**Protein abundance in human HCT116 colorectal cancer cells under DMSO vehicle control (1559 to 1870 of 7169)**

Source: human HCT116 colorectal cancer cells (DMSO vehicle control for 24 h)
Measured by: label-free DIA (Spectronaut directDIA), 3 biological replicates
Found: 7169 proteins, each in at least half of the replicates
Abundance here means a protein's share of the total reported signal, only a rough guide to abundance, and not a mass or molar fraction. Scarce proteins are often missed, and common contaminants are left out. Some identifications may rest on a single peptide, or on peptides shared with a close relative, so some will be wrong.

| Gene name | Accession | Protein | Abundance (ppm) |
| --- | --- | --- | --- |
| IDH2 | P48735 | Isocitrate dehydrogenase [NADP], mitochondrial | 99 |
| POLRMT | O00411 | DNA-directed RNA polymerase, mitochondrial | 99 |
| HNRNPUL1 | Q9BUJ2 | Heterogeneous nuclear ribonucleoprotein U-like protein 1 | 99 |
| CCDC47 | Q96A33 | PAT complex subunit CCDC47 | 99 |
| CRNKL1 | Q9BZJ0 | Crooked neck-like protein 1 | 99 |
| NCLN | Q969V3 | BOS complex subunit NCLN | 99 |
| PI4KA | P42356 | Phosphatidylinositol 4-kinase alpha | 99 |
| MYH10 | P35580 | Myosin-10 | 99 |
| ALDH3A2 | P51648 | Aldehyde dehydrogenase family 3 member A2 | 99 |
| RRP1 | P56182 | Ribosomal RNA processing protein 1 homolog A | 99 |
| TMOD3 | Q9NYL9 | Tropomodulin-3 | 99 |
| CSK | P41240 | Tyrosine-protein kinase CSK | 99 |
| PPP1R10 | Q96QC0 | Serine/threonine-protein phosphatase 1 regulatory subunit 10 | 99 |
| SNX1 | Q13596 | Sorting nexin-1 | 99 |
| ILKAP | Q9H0C8 | Integrin-linked kinase-associated serine/threonine phosphatase 2C | 99 |
| RAB8A | P61006 | Ras-related protein Rab-8A | 99 |
| SON | P18583 | Protein SON | 99 |
| DNTTIP2 | Q5QJE6 | Deoxynucleotidyltransferase terminal-interacting protein 2 | 99 |
| PMFBP1 | Q8TBY8 | Polyamine-modulated factor 1-binding protein 1 | 99 |
| CLMN | Q96JQ2 | Calmin | 98 |
| PCYT2 | Q99447 | Ethanolamine-phosphate cytidylyltransferase | 98 |
| OGFR | Q9NZT2 | Opioid growth factor receptor | 98 |
| TFB1M | Q8WVM0 | Dimethyladenosine transferase 1, mitochondrial | 98 |
| CRKL | P46109 | Crk-like protein | 98 |
| A0A1W2PNV4 | A0A1W2PNV4 | Actin-related protein 2/3 complex subunit 1A | 98 |
| SHTN1 | A0MZ66 | Shootin-1 | 98 |
| LMF1 | H3BVI4 | Lipase maturation factor | 98 |
| CFAP20 | Q9Y6A4 | Cilia- and flagella-associated protein 20 | 98 |
| SERPINB8 | P50452 | Serpin B8 | 98 |
| TYMP | P19971 | Thymidine phosphorylase | 98 |
| BRMS1 | Q9HCU9 | Breast cancer metastasis-suppressor 1 | 98 |
| RPA3 | P35244 | Replication protein A 14 kDa subunit | 98 |
| RAVER1 | A0A087WZ13 | Ribonucleoprotein PTB-binding 1 | 98 |
| EXOSC6 | Q5RKV6 | Exosome complex component MTR3 | 98 |
| CUL4B | Q13620 | Cullin-4B | 98 |
| SMAD5 | Q99717 | Mothers against decapentaplegic homolog 5 | 98 |
| PMM2 | O15305 | Phosphomannomutase 2 | 98 |
| EIF2AK2 | P19525 | Interferon-induced, double-stranded RNA-activated protein kinase | 98 |
| BUD23 | O43709 | 18S rRNA (guanine-N(7))-methyltransferase | 98 |
| TOMM70 | O94826 | Mitochondrial import receptor subunit TOM70 | 98 |
| IER3IP1 | Q9Y5U9 | Immediate early response 3-interacting protein 1 | 98 |
| FKBP5 | Q13451 | Peptidyl-prolyl cis-trans isomerase FKBP5 | 97 |
| EIF1 | P41567 | Eukaryotic translation initiation factor 1 | 97 |
| ARHGAP1 | Q07960 | Rho GTPase-activating protein 1 | 97 |
| PPP1R12A | O14974 | Protein phosphatase 1 regulatory subunit 12A | 97 |
| ACAD9 | Q9H845 | Complex I assembly factor ACAD9, mitochondrial | 97 |
| ELOC | Q15369 | Elongin-C | 97 |
| BUB1 | O43683 | Mitotic checkpoint serine/threonine-protein kinase BUB1 | 97 |
| PMPCA | Q10713 | Mitochondrial-processing peptidase subunit alpha | 97 |
| MOB4 | Q9Y3A3 | MOB-like protein phocein | 97 |
| PRKAR2A | P13861 | cAMP-dependent protein kinase type II-alpha regulatory subunit | 97 |
| RPL36A | P83881 | Large ribosomal subunit protein eL42 | 97 |
| KIAA1143 | Q96AT1 | Uncharacterized protein KIAA1143 | 97 |
| VPS28 | Q9UK41 | Vacuolar protein sorting-associated protein 28 homolog | 97 |
| NFIA | Q12857 | Nuclear factor 1 A-type | 97 |
| AP3M1 | Q9Y2T2 | AP-3 complex subunit mu-1 | 96 |
| DHX16 | O60231 | Pre-mRNA-splicing factor ATP-dependent RNA helicase DHX16 | 96 |
| COPS5 | Q92905 | COP9 signalosome complex subunit 5 | 96 |
| RO60 | P10155 | RNA-binding protein RO60 | 96 |
| CLIC4 | Q9Y696 | Chloride intracellular channel protein 4 | 96 |
| CARMIL1 | Q5VZK9 | F-actin-uncapping protein LRRC16A | 96 |
| NHLRC2 | Q8NBF2 | NHL repeat-containing protein 2 | 96 |
| ARL3 | P36405 | ADP-ribosylation factor-like protein 3 | 96 |
| MAP2K1 | Q02750 | Dual specificity mitogen-activated protein kinase kinase 1 | 96 |
| NCBP1 | Q09161 | Nuclear cap-binding protein subunit 1 | 96 |
| WAPL | Q7Z5K2 | Wings apart-like protein homolog | 96 |
| ZC3HAV1 | Q7Z2W4 | Zinc finger CCCH-type antiviral protein 1 | 96 |
| ITPA | Q9BY32 | Inosine triphosphate pyrophosphatase | 96 |
| TCEA1 | P23193 | Transcription elongation factor A protein 1 | 96 |
| LAMTOR4 | Q0VGL1 | Ragulator complex protein LAMTOR4 | 96 |
| DARS2 | Q6PI48 | Aspartate--tRNA ligase, mitochondrial | 96 |
| SARNP | P82979 | SAP domain-containing ribonucleoprotein | 96 |
| CCDC124 | Q96CT7 | Coiled-coil domain-containing protein 124 | 96 |
| IL18 | Q14116 | Interleukin-18 | 95 |
| PDHB | P11177 | Pyruvate dehydrogenase E1 component subunit beta, mitochondrial | 95 |
| NCAPG | Q9BPX3 | Condensin complex subunit 3 | 95 |
| PFDN1 | O60925 | Prefoldin subunit 1 | 95 |
| NDUFAB1 | O14561 | Acyl carrier protein, mitochondrial | 95 |
| FIP1L1 | Q6UN15 | Pre-mRNA 3'-end-processing factor FIP1 | 95 |
| ANKHD1 | Q8IWZ3 | Ankyrin repeat and KH domain-containing protein 1 | 95 |
| STAMBP | O95630 | STAM-binding protein | 95 |
| HMGCL | P35914 | Hydroxymethylglutaryl-CoA lyase, mitochondrial | 95 |
| BACE1 | U3KPS1 | Beta-secretase 1 | 95 |
| PDCD10 | Q9BUL8 | Programmed cell death protein 10 | 95 |
| BAG2 | O95816 | BAG family molecular chaperone regulator 2 | 95 |
| ITPRID1 | Q6ZRS4 | Protein ITPRID1 | 95 |
| SARS2 | Q9NP81 | Serine--tRNA ligase, mitochondrial | 95 |
| HSDL2 | Q6YN16 | Hydroxysteroid dehydrogenase-like protein 2 | 94 |
| PFKL | P17858 | ATP-dependent 6-phosphofructokinase, liver type | 94 |
| MESD | Q14696 | LRP chaperone MESD | 94 |
| RELA | Q04206 | Transcription factor p65 | 94 |
| ARPC1A | Q92747 | Actin-related protein 2/3 complex subunit 1A | 94 |
| EMC1 | Q8N766 | ER membrane protein complex subunit 1 | 94 |
| TFB2M | Q9H5Q4 | Dimethyladenosine transferase 2, mitochondrial | 94 |
| SCO1 | O75880 | Protein SCO1 homolog, mitochondrial | 94 |
| SUPT5H | O00267 | Transcription elongation factor SPT5 | 94 |
| MTX1 | Q13505 | Metaxin-1 | 94 |
| CUTC | Q9NTM9 | Copper homeostasis protein cutC homolog | 94 |
| BANF1 | O75531 | Barrier-to-autointegration factor | 93 |
| STAM | Q92783 | Signal transducing adapter molecule 1 | 93 |
| SPTLC1 | O15269 | Serine palmitoyltransferase 1 | 93 |
| PREB | Q9HCU5 | Guanine nucleotide-exchange factor SEC12 | 93 |
| RPL36AL | Q969Q0 | Ribosomal protein eL42-like | 93 |
| NUDT2 | P50583 | Bis(5'-nucleosyl)-tetraphosphatase [asymmetrical] | 93 |
| EPB41 | P11171 | Protein 4.1 | 93 |
| LARS2 | Q15031 | Leucine--tRNA ligase, mitochondrial | 93 |
| GNG12 | Q9UBI6 | Guanine nucleotide-binding protein G(I)/G(S)/G(O) subunit gamma-12 | 93 |
| UBA5 | Q9GZZ9 | Ubiquitin-like modifier-activating enzyme 5 | 93 |
| LRRCC1 | Q9C099 | Leucine-rich repeat and coiled-coil domain-containing protein 1 | 93 |
| EPPK1 | P58107 | Epiplakin | 93 |
| HEBP1 | Q9NRV9 | Heme-binding protein 1 | 93 |
| NRBP2 | Q9NSY0 | Nuclear receptor-binding protein 2 | 93 |
| RBM39 | Q14498 | RNA-binding protein 39 | 93 |
| NXF1 | Q9UBU9 | Nuclear RNA export factor 1 | 93 |
| MTCH1 | Q9NZJ7 | Mitochondrial carrier homolog 1 | 93 |
| SUPT4H1 | P63272 | Transcription elongation factor SPT4 | 92 |
| FERMT1 | Q9BQL6 | Fermitin family homolog 1 | 92 |
| ENDOD1 | O94919 | Endonuclease domain-containing 1 protein | 92 |
| PPP1R8 | Q12972 | Nuclear inhibitor of protein phosphatase 1 | 92 |
| ZPR1 | O75312 | Zinc finger protein ZPR1 | 92 |
| NCBP2 | P52298 | Nuclear cap-binding protein subunit 2 | 92 |
| SLC2A1 | P11166 | Solute carrier family 2, facilitated glucose transporter member 1 | 92 |
| CMBL | Q96DG6 | Carboxymethylenebutenolidase homolog | 92 |
| HDGFL2 | Q7Z4V5 | Hepatoma-derived growth factor-related protein 2 | 92 |
| TSNAX | Q99598 | Translin-associated protein X | 92 |
| SNRNP40 | Q96DI7 | U5 small nuclear ribonucleoprotein 40 kDa protein | 92 |
| SAMHD1 | Q9Y3Z3 | Deoxynucleoside triphosphate triphosphohydrolase SAMHD1 | 92 |
| WDR18 | Q9BV38 | WD repeat-containing protein 18 | 92 |
| NDUFV2 | P19404 | NADH dehydrogenase [ubiquinone] flavoprotein 2, mitochondrial | 92 |
| EIF2B5 | Q13144 | Translation initiation factor eIF2B subunit epsilon | 92 |
| EEF1E1 | O43324 | Eukaryotic translation elongation factor 1 epsilon-1 | 92 |
| PPAN | Q9NQ55 | Suppressor of SWI4 1 homolog | 92 |
| HLA-B | P01889 | HLA class I histocompatibility antigen, B alpha chain | 92 |
| ACOT13 | Q9NPJ3 | Acyl-coenzyme A thioesterase 13 | 92 |
| FLII | Q13045 | Protein flightless-1 homolog | 92 |
| PPP4C | P60510 | Serine/threonine-protein phosphatase 4 catalytic subunit | 91 |
| PKP2 | Q99959 | Plakophilin-2 | 91 |
| SBDS | Q9Y3A5 | Ribosome maturation protein SBDS | 91 |
| MOV10 | Q9HCE1 | Helicase MOV-10 | 91 |
| PAIP2 | Q9BPZ3 | Polyadenylate-binding protein-interacting protein 2 | 91 |
| VPS18 | Q9P253 | Vacuolar protein sorting-associated protein 18 homolog | 91 |
| PPP1R7 | Q15435 | Protein phosphatase 1 regulatory subunit 7 | 91 |
| MBTPS1 | Q14703 | Membrane-bound transcription factor site-1 protease | 91 |
| DHX37 | Q8IY37 | Probable ATP-dependent RNA helicase DHX37 | 91 |
| TOMM34 | Q15785 | Mitochondrial import receptor subunit TOM34 | 91 |
| FBXO22 | Q8NEZ5 | F-box only protein 22 | 91 |
| MFAP1 | P55081 | Microfibrillar-associated protein 1 | 91 |
| PPCS | Q9HAB8 | Phosphopantothenate--cysteine ligase | 91 |
| GRB2 | P62993 | Growth factor receptor-bound protein 2 | 91 |
| CNPY2 | Q9Y2B0 | Protein canopy homolog 2 | 91 |
| YTHDF3 | Q7Z739 | YTH domain-containing family protein 3 | 91 |
| PSEN1 | P49768 | Presenilin-1 | 91 |
| PSMD4 | P55036 | 26S proteasome non-ATPase regulatory subunit 4 | 91 |
| TRIP12 | Q14669 | E3 ubiquitin-protein ligase TRIP12 | 91 |
| ARFGAP1 | Q8N6T3 | ADP-ribosylation factor GTPase-activating protein 1 | 90 |
| RMDN3 | Q96TC7 | Regulator of microtubule dynamics protein 3 | 90 |
| GMPPB | Q9Y5P6 | Mannose-1-phosphate guanylyltransferase catalytic subunit beta | 90 |
| GIGYF2 | Q6Y7W6 | GRB10-interacting GYF protein 2 | 90 |
| KTN1 | Q86UP2 | Kinectin | 90 |
| NELFB | Q8WX92 | Negative elongation factor B | 90 |
| CD109 | Q6YHK3 | CD109 antigen | 90 |
| ASS1 | P00966 | Argininosuccinate synthase | 90 |
| CLPP | Q16740 | ATP-dependent Clp protease proteolytic subunit, mitochondrial | 90 |
| XPO5 | Q9HAV4 | Exportin-5 | 90 |
| SUCLG2 | Q96I99 | Succinate--CoA ligase [GDP-forming] subunit beta, mitochondrial | 90 |
| CFL2 | Q9Y281 | Cofilin-2 | 90 |
| DNAJC3 | Q13217 | DnaJ homolog subfamily C member 3 | 90 |
| DYNLL2 | Q96FJ2 | Dynein light chain 2, cytoplasmic | 90 |
| ARFIP1 | P53367 | Arfaptin-1 | 90 |
| SCARB1 | Q8WTV0 | Scavenger receptor class B member 1 | 90 |
| CISD1 | Q9NZ45 | CDGSH iron-sulfur domain-containing protein 1 | 90 |
| YTHDF1 | Q9BYJ9 | YTH domain-containing family protein 1 | 89 |
| TMEM43 | Q9BTV4 | Transmembrane protein 43 | 89 |
| DRG2 | P55039 | Developmentally-regulated GTP-binding protein 2 | 89 |
| UFL1 | O94874 | E3 UFM1-protein ligase 1 | 89 |
| RANBP3 | Q9H6Z4 | Ran-binding protein 3 | 89 |
| DCAF15 | Q66K64 | DDB1- and CUL4-associated factor 15 | 89 |
| ST14 | Q9Y5Y6 | Suppressor of tumorigenicity 14 protein | 89 |
| GLS | O94925 | Glutaminase kidney isoform, mitochondrial | 89 |
| NCSTN | Q92542 | Nicastrin | 89 |
| CENPB | P07199 | Major centromere autoantigen B | 89 |
| DHCR7 | Q9UBM7 | 7-dehydrocholesterol reductase | 89 |
| NDUFB3 | O43676 | NADH dehydrogenase [ubiquinone] 1 beta subcomplex subunit 3 | 89 |
| HMBS | P08397 | Porphobilinogen deaminase | 89 |
| FECH | P22830 | Ferrochelatase, mitochondrial | 89 |
| ACADSB | P45954 | Short/branched chain specific acyl-CoA dehydrogenase, mitochondrial | 89 |
| DYNC1I2 | Q13409 | Cytoplasmic dynein 1 intermediate chain 2 | 89 |
| CWF19L1 | Q69YN2 | CWF19-like protein 1 | 89 |
| HSPA14 | Q0VDF9 | Heat shock 70 kDa protein 14 | 89 |
| UTP15 | Q8TED0 | U3 small nucleolar RNA-associated protein 15 homolog | 89 |
| EML2 | O95834 | Echinoderm microtubule-associated protein-like 2 | 89 |
| YES1 | P07947 | Tyrosine-protein kinase Yes | 88 |
| EIF2B4 | E7ERK9 | Translation initiation factor eIF-2B subunit delta | 88 |
| PBK | Q96KB5 | Lymphokine-activated killer T-cell-originated protein kinase | 88 |
| VRK1 | Q99986 | Serine/threonine-protein kinase VRK1 | 88 |
| SMC2 | O95347 | Structural maintenance of chromosomes protein 2 | 88 |
| SRSF9 | Q13242 | Serine/arginine-rich splicing factor 9 | 88 |
| SEH1L | Q96EE3 | Nucleoporin SEH1 | 87 |
| PLRG1 | O43660 | Pleiotropic regulator 1 | 87 |
| MYO1E | Q12965 | Unconventional myosin-Ie | 87 |
| HM13 | Q8TCT9 | Signal peptide peptidase | 87 |
| CISD2 | Q8N5K1 | CDGSH iron-sulfur domain-containing protein 2 | 87 |
| PCK2 | Q16822 | Phosphoenolpyruvate carboxykinase [GTP], mitochondrial | 87 |
| PTRH2 | Q9Y3E5 | Peptidyl-tRNA hydrolase 2, mitochondrial | 87 |
| COX6B1 | P14854 | Cytochrome c oxidase subunit 6B1 | 87 |
| CYFIP1 | Q7L576 | Cytoplasmic FMR1-interacting protein 1 | 87 |
| SNX2 | O60749 | Sorting nexin-2 | 87 |
| SURF4 | O15260 | Surfeit locus protein 4 | 87 |
| RAB3B | P20337 | Ras-related protein Rab-3B | 87 |
| METTL1 | Q9UBP6 | tRNA (guanine-N(7)-)-methyltransferase | 87 |
| DTYMK | P23919 | Thymidylate kinase | 87 |
| RANBP2 | P49792 | E3 SUMO-protein ligase RanBP2 | 87 |
| TPM4 | P67936 | Tropomyosin alpha-4 chain | 87 |
| NAA25 | Q14CX7 | N-alpha-acetyltransferase 25, NatB auxiliary subunit | 87 |
| GDA | Q9Y2T3 | Guanine deaminase | 87 |
| STXBP1 | P61764 | Syntaxin-binding protein 1 | 87 |
| RABGGTA | Q92696 | Geranylgeranyl transferase type-2 subunit alpha | 87 |
| TPD52 | P55327 | Tumor protein D52 | 87 |
| ARPC5 | O15511 | Actin-related protein 2/3 complex subunit 5 | 87 |
| OPA1 | O60313 | Dynamin-like GTPase OPA1, mitochondrial | 87 |
| DBI | P07108 | Acyl-CoA-binding protein | 87 |
| COPS6 | Q7L5N1 | COP9 signalosome complex subunit 6 | 87 |
| PODXL | O00592 | Podocalyxin | 87 |
| NT5DC1 | Q5TFE4 | 5'-nucleotidase domain-containing protein 1 | 87 |
| SCAMP4 | Q969E2 | Secretory carrier-associated membrane protein 4 | 86 |
| RDH13 | Q8NBN7 | Retinol dehydrogenase 13 | 86 |
| EML3 | Q32P44 | Echinoderm microtubule-associated protein-like 3 | 86 |
| HSD17B11 | Q8NBQ5 | Estradiol 17-beta-dehydrogenase 11 | 86 |
| GGH | Q92820 | Gamma-glutamyl hydrolase | 86 |
| HNRNPLL | Q8WVV9 | Heterogeneous nuclear ribonucleoprotein L-like | 86 |
| UCK2 | Q9BZX2 | Uridine-cytidine kinase 2 | 86 |
| HMGA2 | P52926 | High mobility group protein HMGI-C | 86 |
| CCAR1 | Q8IX12 | Cell division cycle and apoptosis regulator protein 1 | 86 |
| BLVRB | P30043 | Flavin reductase (NADPH) | 86 |
| STX12 | Q86Y82 | Syntaxin-12 | 86 |
| VAMP3 | Q15836 | Vesicle-associated membrane protein 3 | 86 |
| IMPA1 | P29218 | Inositol monophosphatase 1 | 86 |
| MAL2 | Q969L2 | Protein MAL2 | 86 |
| ZNF385B | Q569K4 | Zinc finger protein 385B | 86 |
| CSTF3 | Q12996 | Cleavage stimulation factor subunit 3 | 85 |
| SF3B6 | Q9Y3B4 | Splicing factor 3B subunit 6 | 85 |
| PLD3 | Q8IV08 | 5'-3' exonuclease PLD3 | 85 |
| NME3 | Q13232 | Nucleoside diphosphate kinase 3 | 85 |
| STAT3 | P40763 | Signal transducer and activator of transcription 3 | 85 |
| DNAJC11 | Q9NVH1 | DnaJ homolog subfamily C member 11 | 85 |
| SGPL1 | O95470 | Sphingosine-1-phosphate lyase 1 | 85 |
| ERAP1 | Q9NZ08 | Endoplasmic reticulum aminopeptidase 1 | 85 |
| IGF2BP3 | O00425 | Insulin-like growth factor 2 mRNA-binding protein 3 | 85 |
| PKN2 | Q16513 | Serine/threonine-protein kinase N2 | 85 |
| H1-10 | Q92522 | Histone H1.10 | 85 |
| CPS1 | P31327 | Carbamoyl-phosphate synthase [ammonia], mitochondrial | 85 |
| TIMM13 | Q9Y5L4 | Mitochondrial import inner membrane translocase subunit Tim13 | 85 |
| PAWR | Q96IZ0 | PRKC apoptosis WT1 regulator protein | 85 |
| ABCC1 | P33527 | Multidrug resistance-associated protein 1 | 85 |
| G3BP2 | Q9UN86 | Ras GTPase-activating protein-binding protein 2 | 85 |
| RABGGTB | P53611 | Geranylgeranyl transferase type-2 subunit beta | 84 |
| SACM1L | Q9NTJ5 | Phosphatidylinositol-3-phosphatase SAC1 | 84 |
| LARP4B | Q92615 | La-related protein 4B | 84 |
| SCP2 | P22307 | Sterol carrier protein 2 | 84 |
| PUM1 | Q14671 | Pumilio homolog 1 | 84 |
| FAAP100 | Q0VG06 | Fanconi anemia core complex-associated protein 100 | 84 |
| SFXN3 | Q9BWM7 | Sideroflexin-3 | 84 |
| LMAN1 | P49257 | Protein ERGIC-53 | 84 |
| TCAF1 | Q9Y4C2 | TRPM8 channel-associated factor 1 | 84 |
| MAP2K4 | P45985 | Dual specificity mitogen-activated protein kinase kinase 4 | 84 |
| NDUFS3 | O75489 | NADH dehydrogenase [ubiquinone] iron-sulfur protein 3, mitochondrial | 84 |
| CDH3 | P22223 | Cadherin-3 | 84 |
| POLR1A | O95602 | DNA-directed RNA polymerase I subunit RPA1 | 84 |
| NFYB | P25208 | Nuclear transcription factor Y subunit beta | 84 |
| PKP3 | Q9Y446 | Plakophilin-3 | 84 |
| PFAS | O15067 | Phosphoribosylformylglycinamidine synthase | 83 |
| CTU2 | Q2VPK5 | Cytoplasmic tRNA 2-thiolation protein 2 | 83 |
| GTF3C1 | Q12789 | General transcription factor 3C polypeptide 1 | 83 |
| MCU | Q8NE86 | Calcium uniporter protein, mitochondrial | 83 |
| RPRD1B | Q9NQG5 | Regulation of nuclear pre-mRNA domain-containing protein 1B | 83 |
| NDUFB8 | O95169 | NADH dehydrogenase [ubiquinone] 1 beta subcomplex subunit 8, mitochondrial | 83 |
| FGD4 | Q96M96 | FYVE, RhoGEF and PH domain-containing protein 4 | 83 |
| UBA3 | Q8TBC4 | NEDD8-activating enzyme E1 catalytic subunit | 83 |
| RBM4 | Q9BWF3 | RNA-binding protein 4 | 83 |
| WDR5 | P61964 | WD repeat-containing protein 5 | 83 |
| ZCCHC8 | Q6NZY4 | Zinc finger CCHC domain-containing protein 8 | 83 |
| EBP | Q15125 | 3-beta-hydroxysteroid-Delta(8),Delta(7)-isomerase | 83 |
| PON2 | A0A0J9YXF2 | Paraoxonase 2, isoform CRA_a | 83 |
| TOP2A | P11388 | DNA topoisomerase 2-alpha | 83 |
| CUL1 | Q13616 | Cullin-1 | 82 |
| NIPSNAP1 | Q9BPW8 | Protein NipSnap homolog 1 | 82 |
| TNKS1BP1 | Q9C0C2 | 182 kDa tankyrase-1-binding protein | 82 |
| CHERP | Q8IWX8 | Calcium homeostasis endoplasmic reticulum protein | 82 |
| TRMT1 | Q9NXH9 | tRNA (guanine(26)-N(2))-dimethyltransferase | 82 |
| NUP50 | Q9UKX7 | Nuclear pore complex protein Nup50 | 82 |
| CUL2 | Q13617 | Cullin-2 | 82 |
| AIMP1 | Q12904 | Aminoacyl tRNA synthase complex-interacting multifunctional protein 1 | 82 |
| FDX1 | P10109 | Adrenodoxin, mitochondrial | 82 |
| VSNL1 | P62760 | Visinin-like protein 1 | 82 |
| ORMDL2/ORMDL1 | Q53FV1 | ORM1-like protein 2 | 82 |
| APOO | Q9BUR5 | MICOS complex subunit MIC26 | 82 |
| MYO18A | Q92614 | Unconventional myosin-XVIIIa | 82 |
| PPP2R5D | Q14738 | Serine/threonine-protein phosphatase 2A 56 kDa regulatory subunit delta isoform | 82 |
| NELFCD | Q8IXH7 | Negative elongation factor C/D | 82 |
| GTF3C4 | Q9UKN8 | General transcription factor 3C polypeptide 4 | 82 |
| RBM17 | Q96I25 | Splicing factor 45 | 82 |
| SEC23B | Q15437 | Protein transport protein Sec23B | 82 |
| GNE | Q9Y223 | Bifunctional UDP-N-acetylglucosamine 2-epimerase/N-acetylmannosamine kinase | 82 |
| UBXN7 | O94888 | UBX domain-containing protein 7 | 82 |
| RCL1 | Q9Y2P8 | RNA 3'-terminal phosphate cyclase-like protein | 82 |
| ARL8B | Q9NVJ2 | ADP-ribosylation factor-like protein 8B | 82 |
| DDX39A | O00148 | ATP-dependent RNA helicase DDX39A | 82 |
| GABARAPL2 | P60520 | Gamma-aminobutyric acid receptor-associated protein-like 2 | 82 |
| TIMELESS | Q9UNS1 | Protein timeless homolog | 82 |
| RPS12 | P25398 | Small ribosomal subunit protein eS12 | 81 |
| TRMT61A | Q96FX7 | tRNA (adenine(58)-N(1))-methyltransferase catalytic subunit TRMT61A | 81 |
| CPNE1 | Q99829 | Copine-1 | 81 |